Proteome of dermal cells from human skin explants 4 h after intradermal PBS injection [1-378 of 2273]

Skin explants from healthy adult donors were kept ex vivo and injected intradermally with phosphate-buffered saline, the control for intradermal influenza vaccination. After 4 hours, the dermis was separated from the epidermis, and its cells were lysed and analysed by label-free shotgun proteomics. The dermis is the connective-tissue layer beneath the epidermis and contains fibroblasts, blood vessels and resident immune cells such as mast cells.

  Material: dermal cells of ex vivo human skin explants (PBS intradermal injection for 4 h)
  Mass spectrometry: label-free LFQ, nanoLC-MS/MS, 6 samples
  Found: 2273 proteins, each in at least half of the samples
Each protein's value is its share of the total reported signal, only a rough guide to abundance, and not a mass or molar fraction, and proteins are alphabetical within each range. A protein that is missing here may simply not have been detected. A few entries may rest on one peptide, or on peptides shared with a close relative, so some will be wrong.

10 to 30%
  HBB
  VIM/INA/NEFL/…

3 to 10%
  H4C1
  KRT1
  LMNA

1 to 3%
  ACTB/POTEE/POTEF/…
  ANXA2/ANXA2P2
  CMA1
  H2AC6/H2AC25/H2AC4/…
  HBA1
  HBD
  KRT10/KRT25
  TPSAB1/TPSB2/TPSD1

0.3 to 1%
  ANXA5
  ANXA6
  ATP5F1B
  CTSG
  DPYSL2/CRMP1
  FLNA
  GAPDH
  H2BC21/H2BC3/H2BC17/…
  HSPB1
  KRT14/KRT20
  KRT2/KRT76
  LCP1
  MYH9
  PLEC
  PRDX1
  SPTAN1
  SPTBN1
  TAGLN2/TAGLN3
  TNS1
  TPM4
  TUBA1B/TUBA4B
  VCL

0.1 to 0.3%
  ACTN4
  AHNAK
  ALB
  AOC3/AOC2
  ATP5F1A
  CAVIN3
  CD44
  CD59
  CKAP4
  CLTC/CLTCL1
  COL6A1
  COL6A2
  COL6A3
  CPA3
  CYB5A
  F13A1
  FBLN1
  FTL
  GANAB
  HLA-A
  HLA-B
  HSP90AB1/HSP90AB3P
  HSP90B1/HSP90B2P
  HSPA5
  HSPA8
  IQGAP1
  KCTD12/KCTD16
  KRT5
  LAMP1
  LAMP2
  LGALS3
  LRP1
  MT-CO2
  MYH11
  NUMA1
  P4HB
  P62158
  PDIA6
  PGRMC1
  PKM
  PPIA/PPIAL4F/PPIAL4C/…
  PRDX6
  PSME1
  RNH1
  SERPINF2
  SLC4A1
  TLN1
  TPM3
  TPP1
  TUBB4B
  TYMP
  VAT1
  VCP
  VWF

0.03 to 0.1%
  A2M
  ACADVL
  ACTN1/ACTN2
  ACTR3/ACTR3B/ACTR3C
  AHSG
  AKR1A1
  ALAD
  ALDH1A1
  ALDH9A1
  ALDOA
  ANPEP
  ANXA1
  ANXA11
  ANXA4
  ANXA7
  AP2A2
  APMAP
  APOH
  ARL6IP5
  ARPC4
  ATP1A1/ATP1A3/ATP1A2
  BCAM
  BCAT2
  BLVRB
  CANX
  CAPG
  CAPN2
  CAT
  CAV1
  CAV2
  CAVIN1
  CBR1
  CCAR2
  CCDC146
  CD163
  CD276
  CES1/CES1P1
  CFL1/CFL2
  CHMP4A
  CLIC1
  COL1A2
  COPB2
  CPNE3/CPNE2/CPNE4/…
  CYB5R3
  DCTN2
  DDB1
  DDX17
  DES
  DHX9
  DLST
  DNPEP
  DPP4
  DSG1
  DSP
  DYNC1H1
  EEF1A1P5/EEF1A1/EEF1A2
  EEF2
  EHD2
  EIF4A1
  ENO1/ENO3
  ENTPD1
  ESYT1
  F2
  FBN1/FBN2
  FKBP10
  FLNB
  FSCN1
  FTH1
  GC
  GDI2
  GLG1
  GLUD1/GLUD2
  GNAI2
  GOT2
  GSN
  HADHB
  HK1/HKDC1
  HLA-DRA/HLA-DQA2
  HLA-DRB1
  HNRNPK
  HP/HPR
  HPX
  HSP90AA1/HSP90AA2P/HSP90AA5P/…
  HSPA1B/HSPA1A
  HSPA9
  HSPD1
  ILF3
  ITGA5
  ITGAM/ITGAD
  ITGAV
  ITIH2
  JUP
  KPNB1
  KRT19
  KRT6C
  KRT7
  LDHA
  LGALS1
  LMNB2
  M6PR
  MAN2B1
  MPO
  MRC1
  MTDH
  MYADM
  MYH10
  MYL12A/MYL12B
  MYL6/MYL6B
  MYO1C
  NIPSNAP3A/NIPSNAP3B
  NUP155
  ORM1
  PAFAH1B2
  PDIA3
  PGM2
  PGRMC2
  PHB1
  PLIN3
  PML
  PPL
  PRDX2
  PRDX3
  PRKCSH
  PRKDC
  PSMA1
  PTGIS
  PTPRC
  RPLP2
  RPN2
  RPS27A/UBA52/UBB/…
  RPSA
  RRBP1
  RTN4
  S100A4
  S100A9
  SAMHD1
  SCAMP2
  SCARB2
  SELENBP1
  SEPTIN2
  SERPINB9
  SERPINH1
  SFXN3
  SGSH
  SOD2
  SPTA1
  SRI
  SSR4
  STAB1
  STIP1
  TAGLN
  TKT
  TMEM43
  TPBG
  TPI1
  TPR
  TUBB
  TXNDC5
  UBA1
  UTRN
  XRCC6
  YWHAE
  YWHAZ

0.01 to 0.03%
  ACO2
  ACTR2
  AKR7A2/AKR7L/AKR7A3
  ALDH2
  APRT
  ARF4
  ARHGAP1
  ASAH1
  ATP5PB
  ATP6V1A
  BAG6
  CA1
  CACNA2D1/CACNA2D2
  CALR
  CAND1
  CAP1
  CAPN1
  CAPNS1
  CAPZA2
  CAPZB
  CCT2
  CCT3
  CHP1
  COPA
  COPB1
  CORO1C
  COX6B1
  CPPED1
  CPVL
  CRYAB
  CTSD
  CYB5B
  CYC1
  DAD1
  DCPS
  DDAH2
  DDRGK1
  DDX46
  EEF1D
  EEF1G
  EHD4
  EIF3C/EIF3CL
  EPHX1
  ERAP1
  ETHE1
  FABP5/FABP5P3
  FLII
  FLNC
  FOLR2/FOLR3
  GDI1
  GNAS/GNAL/GNAT1/…
  GPNMB
  GUSB
  H6PD
  HLA-DPB1
  HNRNPUL2
  HSD17B10
  ICAM1
  ICAM3
  IMMT
  ITGA6
  ITGB1
  ITGB4
  KHSRP
  KRT16
  KRT8
  LGALS7
  LMAN1
  LMNB1
  MACROH2A1/MACROH2A2
  MAOB
  MAPK1
  MDH2
  MPZ
  MSN/RDX
  MYL9
  MYOF
  NAPRT
  NIBAN2
  NME2/NME1/NME2P1
  NPEPPS/NPEPPSL1
  NPTN
  PCBP1/PCBP3
  PCYOX1
  PDCD6
  PECAM1
  PFKL
  PFN1
  PGK1/PGK2
  PGLS
  PHB2
  PNP
  PRDX4
  PSAP
  PSMA3
  PSMD1
  PSMD2
  RAB2A
  RAD23B
  RPN1
  S100A8
  SDHA
  SEC22B
  SERPINA1
  SERPINB1
  SERPINF1
  SET/SETSIP
  SF3B3
  SFN
  SIGLEC1
  SKP1
  SLC25A24
  SPTB
  SYNE3
  SYNGR2
  TALDO1
  TSN
  TWF2
  UBQLN1
  UBQLN4
  UQCRC1
  VAMP3
  VARS1
  VPS35
  VWA5A
  XRCC5

Mast cell granule proteases (chymase, tryptase and cathepsin G) rank high, consistent with the many mast cells resident in human dermis. Hemoglobin beta is the most abundant entry, followed by vimentin, and hemoglobin chains overall reflect blood retained in the dermal vasculature of the explant. Epidermal keratins such as KRT1 and KRT10 also appear, probably carried over when the layers were separated.